Title: Serylleucine

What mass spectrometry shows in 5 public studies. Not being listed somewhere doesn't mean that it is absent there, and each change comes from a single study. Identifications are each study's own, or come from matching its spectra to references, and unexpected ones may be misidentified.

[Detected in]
- blood plasma (Homo sapiens); 1 study
- blood serum (Homo sapiens); 1 study
- liver (Homo sapiens); 1 study
- red blood cells (Homo sapiens); 1 study
- hindbrain (Mus musculus); 1 study
- fruit (Phoenix dactylifera); 1 study